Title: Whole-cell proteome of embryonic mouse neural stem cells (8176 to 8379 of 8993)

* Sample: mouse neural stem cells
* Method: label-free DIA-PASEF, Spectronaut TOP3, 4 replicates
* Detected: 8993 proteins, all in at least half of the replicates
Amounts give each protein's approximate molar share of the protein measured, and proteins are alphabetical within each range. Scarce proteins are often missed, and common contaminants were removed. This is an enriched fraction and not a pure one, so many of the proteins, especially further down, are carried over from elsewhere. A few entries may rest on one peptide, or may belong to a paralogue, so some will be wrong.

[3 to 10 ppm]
gene,accession,description,usual location
Aamdc,Q8R0P4,Mth938 domain-containing protein,cytoplasm
Aasdh,Q80WC9,Beta-alanine-activating enzyme,
Abtb2,Q7TQI7,Ankyrin repeat and BTB/POZ domain-containing protein 2,
Acvr2a,P27038,Activin receptor type-2A,cell membrane
Aebp1,Q640N1,Adipocyte enhancer-binding protein 1,secreted and cytoplasm
Agtpbp1,Q641K1,Cytosolic carboxypeptidase 1,cytoplasm and cytosol
Aig1,Q9D8B1,Androgen-induced gene 1 protein,cell membrane
Akr1c13,Q8VC28,Aldo-keto reductase family 1 member C13,
Alg6,Q3TAE8,"Dolichyl pyrophosphate Man9GlcNAc2 alpha-1,3-glucosyltransferase",endoplasmic reticulum
Ankle1,A8VU90,Ankyrin repeat and LEM domain-containing protein 1,cytoplasm and nucleus
Anks6,Q6GQX6,Ankyrin repeat and SAM domain-containing protein 6,cell projection and cilium
Antxr2,Q6DFX2,Anthrax toxin receptor 2,membrane
Ap4b1,Q9WV76,AP-4 complex subunit beta-1,Golgi
Apba1,B2RUJ5,Amyloid-beta A4 precursor protein-binding family A member 1,cytoplasm and perinuclear region
Apbb2,Q9DBR4,Amyloid beta precursor protein binding family B member 2,endoplasmic reticulum and Golgi
Arel1,Q8CHG5,Apoptosis-resistant E3 ubiquitin protein ligase 1,
Arid5b,Q8BM75,AT-rich interactive domain-containing protein 5B,nucleus
Armc7,Q3UJZ3,Armadillo repeat-containing protein 7,
Asb7,Q91ZU0,Ankyrin repeat and SOCS box protein 7,nucleus and cytoplasm
Asic1,Q6NXK8,Acid-sensing ion channel 1,cell membrane and postsynaptic cell membrane
Atg4d,Q8BGV9,Cysteine protease ATG4D,cytoplasm and mitochondrion
B4galt4,Q9JJ04,"Beta-1,4-galactosyltransferase 4",Golgi and secreted
Bivm,Q8CBX9,Basic immunoglobulin-like variable motif-containing protein,cytoplasm and nucleus
Cavin2,Q63918,Caveolae-associated protein 2,cytoplasm and cytosol
Ccdc120,A2AEV7,Coiled-coil domain-containing protein 120,cytoplasm and cytoskeleton
Ccdc14,Q8K2J4,Coiled-coil domain-containing protein 14,cytoplasm and cytoskeleton
Cd38,P56528,ADP-ribosyl cyclase/cyclic ADP-ribose hydrolase 1,membrane
Cdc42bpg,Q80UW5,Serine/threonine-protein kinase MRCK gamma,cytoplasm
Cdh13,Q9WTR5,Cadherin-13,cell membrane and cytoplasm
Cfb,P04186,Complement factor B,secreted and cell surface
Chchd5,Q9CQP3,Coiled-coil-helix-coiled-coil-helix domain-containing protein 5,mitochondrion
Clec16a,Q80U30,Protein CLEC16A,endosome membrane and lysosome
Col1a2,Q01149,Collagen alpha-2(I) chain,secreted and extracellular space
Col5a2,Q3U962,Collagen alpha-2(V) chain,secreted and extracellular space
Col6A3_WT,Col6A3_WT,,
Colec12,Q8K4Q8,Collectin-12,membrane
Cops9,Q3U898,COP9 signalosome complex subunit 9,nucleus and cytoplasm
Cyth3,O08967,Cytohesin-3,cytoplasm and cytosol
Dbf4,Q9QZ41,Protein DBF4 homolog A,nucleus
Ddhd1,Q80YA3,Phospholipase DDHD1,cytoplasm
Dnaaf9,Q7TT23,Dynein axonemal assembly factor 9,
Dnajb9,Q9QYI6,DnaJ homolog subfamily B member 9,endoplasmic reticulum
Dock3,Q8CIQ7,Dedicator of cytokinesis protein 3,cytoplasm
Dop1a,Q8BL99,Protein DOP1A,Golgi
Dtnbp1,Q91WZ8,Dysbindin,cytoplasm and cytoplasmic vesicle membrane
E2f2,P56931,Transcription factor E2F2,nucleus
E2f7,Q6S7F2,Transcription factor E2F7,nucleus
Efemp2,Q9WVJ9,EGF-containing fibulin-like extracellular matrix protein 2,secreted and extracellular space
Efna5,O08543,Ephrin-A5,cell membrane and membrane
Eif4ebp1,Q60876,Eukaryotic translation initiation factor 4E-binding protein 1,cytoplasm and nucleus
Elovl4,Q9EQC4,Very long chain fatty acid elongase 4,endoplasmic reticulum
Endov,Q8C9A2,Endonuclease V,cytoplasm and nucleus
Enpp3,Q6DYE8,Ectonucleotide pyrophosphatase/phosphodiesterase family member 3,cell membrane and apical cell membrane
Entpd5,Q9WUZ9,Ectonucleoside triphosphate diphosphohydrolase 5,endoplasmic reticulum and secreted
Evc,P57680,EvC complex member EVC,cell membrane and cytoplasm
F13a1,Q8BH61,Coagulation factor XIII A chain,cytoplasm and secreted
Farp2,Q91VS8,"FERM, ARHGEF and pleckstrin domain-containing protein 2",
Fbxo4,Q8CHQ0,F-box only protein 4,cytoplasm
Fgd5,Q80UZ0,"FYVE, RhoGEF and PH domain-containing protein 5",cytoplasm and cytoskeleton
Fndc3c1,Q6DFV6,Fibronectin type III domain containing protein 3C1,membrane
Fstl5,Q8BFR2,Follistatin-related protein 5,secreted
Fuz,Q3UYI6,Protein fuzzy homolog,cytoplasm and cytoskeleton
Galnt17,Q7TT15,Polypeptide N-acetylgalactosaminyltransferase 17,Golgi
Gas2l3,Q3UWW6,GAS2-like protein 3,cytoplasm and cytoskeleton
Gpank1,Q61858,G patch domain and ankyrin repeat-containing protein 1,
Gpatch2l,Q6PE65,G patch domain-containing protein 2-like,
Gskip,Q8BGR8,GSK3B-interacting protein,cytoplasm and nucleus
Gtf2ird2,Q99NI3,General transcription factor II-I repeat domain-containing protein 2,nucleus
Gusb,P12265,Beta-glucuronidase,lysosome and endoplasmic reticulum
Habp4,Q9JKS5,Intracellular hyaluronan-binding protein 4,nucleus and cytoplasm
Hacl1,Q9QXE0,2-hydroxyacyl-CoA lyase 1,peroxisome
Hcls1,P49710,Hematopoietic lineage cell-specific protein,mitochondrion
Hdx,Q14B70,Highly divergent homeobox,nucleus
Hecw1,Q8K4P8,E3 ubiquitin-protein ligase HECW1,cytoplasm
Helq,Q2VPA6,Helicase POLQ-like,nucleus and chromosome
Heph,Q9Z0Z4,Hephaestin,basolateral cell membrane
Hps4,Q99KG7,BLOC-3 complex member HPS4,
Ier5,O89113,Immediate early response gene 5 protein,nucleus and cytoplasm
Igsf21,Q7TNR6,Immunoglobulin superfamily member 21,postsynaptic cell membrane
Inf2,Q0GNC1,Inverted formin-2,cytoplasm and perinuclear region
Inpp5d,Q9ES52,"Phosphatidylinositol 3,4,5-trisphosphate 5-phosphatase 1",cytoplasm and cell membrane
Ints6l,Q8BND4,Integrator complex subunit 6-like,
Ippk,Q6P1C1,Inositol-pentakisphosphate 2-kinase,cytoplasm and nucleus
Irs2,P81122,Insulin receptor substrate 2,cytoplasm and cytosol
Islr,Q6GU68,Immunoglobulin superfamily containing leucine-rich repeat protein,secreted
Itga2,Q62469,Integrin alpha-2,membrane
Jak2,Q62120,Tyrosine-protein kinase JAK2,endomembrane system and cytoplasm
Kiaa0513,Q8R0A7,Uncharacterized protein KIAA0513,
Kif24,Q6NWW5,Kinesin-like protein KIF24,cytoplasm and cytoskeleton
Klhl24,Q8BRG6,Kelch-like protein 24,perikaryon and cell projection
Kxd1,Q80XH1,KxDL motif-containing protein 1,lysosome
Lama1,P19137,Laminin subunit alpha-1,secreted and extracellular space
Lfng,O09010,"Beta-1,3-N-acetylglucosaminyltransferase lunatic fringe",Golgi
Lhx9,Q9WUH2,LIM/homeobox protein Lhx9,nucleus
Lins1,Q3U1D0,Protein Lines homolog 1,
Lmtk3,Q5XJV6,Serine/threonine-protein kinase LMTK3,membrane and cell projection
Lrfn1,Q2WF71,Leucine-rich repeat and fibronectin type III domain-containing protein 1,membrane and synapse
Lrrcc1,Q69ZB0,Leucine-rich repeat and coiled-coil domain-containing protein 1,cytoplasm and cytoskeleton
Lzts2,Q91YU6,Leucine zipper putative tumor suppressor 2,cytoplasm and cytoskeleton
Manea,Q6NXH2,"Glycoprotein endo-alpha-1,2-mannosidase",Golgi
Map9,Q3TRR0,Microtubule-associated protein 9,cytoplasm and cytoskeleton
Mapkbp1,Q6NS57,Mitogen-activated protein kinase-binding protein 1,cytoplasm and nucleus
Mast3,Q3U214,Microtubule-associated serine/threonine-protein kinase 3,cytoplasm
Mblac2,Q8BL86,Acyl-coenzyme A thioesterase MBLAC2,endoplasmic reticulum and cell membrane
Mdga1,Q0PMG2,MAM domain-containing glycosylphosphatidylinositol anchor protein 1,cell membrane
Mfap4,Q9D1H9,Microfibril-associated glycoprotein 4,secreted and extracellular space
Mpp3,O88910,MAGUK p55 subfamily member 3,apical cell membrane and cell membrane
Mpv17l2,Q8VIK2,Mpv17-like protein 2,membrane and mitochondrion
Mtm1,Q9Z2C5,Myotubularin,cytoplasm and cell membrane
Mtrf1,Q8K126,"Peptide chain release factor 1, mitochondrial",mitochondrion
Mxi1,P50540,Max-interacting protein 1,nucleus
Mybl2,P48972,Myb-related protein B,nucleus
Mycl,P10166,Protein L-Myc,nucleus
Ndst2,P52850,Bifunctional heparan sulfate N-deacetylase/N-sulfotransferase 2,Golgi
Neurod1,Q60867,Neurogenic differentiation factor 1,cytoplasm and nucleus
Nol4,P60954,Nucleolar protein 4,nucleus and nucleolus
Nrarp,Q91ZA8,Notch-regulated ankyrin repeat-containing protein,
Olfml3,Q8BK62,Olfactomedin-like protein 3,secreted
Palmd,Q9JHU2,Palmdelphin,cytoplasm and cell projection
Pcdh18,Q8VHR0,Protocadherin 18,cell membrane
Pgbd5,D3YZI9,PiggyBac transposable element-derived protein 5,nucleus
Phactr1,Q2M3X8,Phosphatase and actin regulator 1,cytoplasm and synapse
Piezo1,E2JF22,Piezo-type mechanosensitive ion channel component 1,endoplasmic reticulum and cell membrane
Pik3cb,Q8BTI9,"Phosphatidylinositol 4,5-bisphosphate 3-kinase catalytic subunit beta isoform",cytoplasm and nucleus
Pik3r3,Q64143,Phosphatidylinositol 3-kinase regulatory subunit gamma,
Pipox,Q9D826,Peroxisomal sarcosine oxidase,peroxisome
Pla2g12a,Q9EPR2,Group XIIA secretory phospholipase A2,secreted and cytoplasm
Plekhg6,Q8R0J1,Pleckstrin homology domain-containing family G member 6,cell projection and microvillus
Plk4,Q64702,Serine/threonine-protein kinase PLK4,cytoplasm and cytoskeleton
Ppp1r3f,Q9JIG4,Protein phosphatase 1 regulatory subunit 3F,membrane
Pptc7,Q6NVE9,Protein phosphatase PTC7 homolog,mitochondrion
Prkce,P16054,Protein kinase C epsilon type,cytoplasm and cytoskeleton
Prr15,Q9D1T5,Proline-rich protein 15,
Prrg3,Q6PAQ9,Transmembrane gamma-carboxyglutamic acid protein 3,membrane
Psma8,Q9CWH6,Proteasome subunit alpha type-8,nucleus
Pygo1,Q9D0P5,Pygopus homolog 1,nucleus
Q99KU6,Q99KU6,Bombesin receptor-activated protein C6orf89 homolog,Golgi and cytoplasm
Q9DAE8,Q9DAE8,UPF0739 protein C1orf74 homolog,
Rab11fip3,Q8CHD8,Rab11 family-interacting protein 3,recycling endosome membrane and cytoplasm
Rab11fip5,Q8R361,Rab11 family-interacting protein 5,cytoplasm and recycling endosome membrane
Ramac,Q9CQY2,RNA guanine-N7 methyltransferase activating subunit,nucleus
Rbm18,Q9CR83,Probable RNA-binding protein 18,
Rin2,Q9D684,Ras and Rab interactor 2,cytoplasm
Ripk2,P58801,Receptor-interacting serine/threonine-protein kinase 2,cytoplasm and cell membrane
Rnase4,Q9JJH1,Ribonuclease 4,secreted
Rnf169,E9Q7F2,E3 ubiquitin-protein ligase RNF169,chromosome and nucleus
S100a16,Q9D708,Protein S100-A16,nucleus and nucleolus
Sall3,Q62255,Sal-like protein 3,nucleus
Sdsl,Q8R238,Serine dehydratase-like,
Sel1l3,Q80TS8,Protein sel-1 homolog 3,membrane
Sema4g,Q9WUH7,Semaphorin-4G,cell membrane
Serac1,Q3U213,Protein SERAC1,mitochondrion and endoplasmic reticulum
Setmar,Q80UJ9,Histone-lysine N-methyltransferase SETMAR,nucleus and chromosome
Sgo1,Q9CXH7,Shugoshin 1,nucleus and chromosome
Sgsm3,Q8VCZ6,Small G protein signaling modulator 3,cytoplasm
Sh2d3c,Q9QZS8,SH2 domain-containing protein 3C,cytoplasm and cell membrane
Sh3d19,Q91X43,SH3 domain-containing protein 19,cytoplasm
Shd,O88834,SH2 domain-containing adapter protein D,
Skida1,Q80YR3,SKI/DACH domain-containing protein 1,
Slc12a4,Q9JIS8,Solute carrier family 12 member 4,cell membrane
Slc17a5,Q8BN82,Sialin,basolateral cell membrane and cytoplasmic vesicle
Slc25a28,Q8R0Z5,Mitoferrin-2,mitochondrion
Slc38a9,Q8BGD6,Neutral amino acid transporter 9,lysosome and late endosome membrane
Slc4a4,O88343,Electrogenic sodium bicarbonate cotransporter 1,basolateral cell membrane and cell membrane
Slc6a11,P31650,Sodium- and chloride-dependent GABA transporter 3,cell membrane
Snx19,Q6P4T1,Sorting nexin-19,early endosome membrane and cytoplasmic vesicle membrane
Sobp,Q0P5V2,Sine oculis-binding protein homolog,
Spata7,Q80VP2,Spermatogenesis-associated protein 7 homolog,cytoplasm and cytoskeleton
Spats2l,Q91WJ7,SPATS2-like protein,cytoplasm and nucleus
Spin4,Q8K1L2,Spindlin-4,cytoplasm and nucleus
Srebf1,Q9WTN3,Sterol regulatory element-binding protein 1,endoplasmic reticulum and Golgi
Srxn1,Q9D975,Sulfiredoxin-1,cytoplasm
St8sia1,Q64687,"Alpha-N-acetylneuraminide alpha-2,8-sialyltransferase",Golgi
Stat5a,P42230,Signal transducer and activator of transcription 5A,cytoplasm and nucleus
Stk11ip,Q3TAA7,Serine/threonine-protein kinase 11-interacting protein,cytoplasm
Suco,Q8C341,SUN domain-containing ossification factor,rough endoplasmic reticulum membrane
Svbp,Q99LQ4,Small vasohibin-binding protein,cytoplasm and secreted
Swt1,Q9DBQ9,Transcriptional protein SWT1,
Tenm2,Q9WTS5,Teneurin-2,cell membrane and presynaptic cell membrane
Tex13c1,D3YU32,Testis-expressed protein 13C-1,
Tfpt,Q3U1J1,TCF3 fusion partner homolog,nucleus
Tmem151b,Q68FE7,Transmembrane protein 151B,membrane
Tmem17,Q8K0U3,Transmembrane protein 17,cell projection and cilium membrane
Tmlhe,Q91ZE0,"Trimethyllysine dioxygenase, mitochondrial",mitochondrion
Tob2,Q9JM55,Protein Tob2,
Trmo,Q562D6,tRNA (adenine(37)-N6)-methyltransferase,
Tshz3,Q8CGV9,Teashirt homolog 3,nucleus and cell projection
Tspan5,P62080,Tetraspanin-5,cell membrane
Usp12,Q9D9M2,Ubiquitin carboxyl-terminal hydrolase 12,nucleus and cytoplasm
Usp13,Q5BKP2,Ubiquitin carboxyl-terminal hydrolase 13,cytoplasm
Veph1,A1A535,Ventricular zone-expressed PH domain-containing protein 1,cell membrane
Vgll4,Q80V24,Transcription cofactor vestigial-like protein 4,nucleus
Zbtb22,Q9Z0G7,Zinc finger and BTB domain-containing protein 22,nucleus
Zbtb43,Q9DAI4,Zinc finger and BTB domain-containing protein 43,nucleus
Zcchc7,B1AX39,Zinc finger CCHC domain-containing protein 7,nucleus and nucleolus
Zdhhc18,Q5Y5T2,Palmitoyltransferase ZDHHC18,Golgi
Zdhhc5,Q8VDZ4,Palmitoyltransferase ZDHHC5,cell membrane
Zfp292,Q9Z2U2,Zinc finger protein 292,nucleus
Zfpm2,Q8CCH7,Zinc finger protein ZFPM2,nucleus
Znf271,P15620,Zinc finger protein 271,nucleus
Znf513,Q6PD29,Zinc finger protein 513,nucleus
Znf654,Q9DAU9,Zinc finger protein 654,nucleus
Znf692,Q3U381,Zinc finger protein 692,nucleus
Zup1,Q3T9Z9,Zinc finger-containing ubiquitin peptidase 1,cytoplasm and nucleus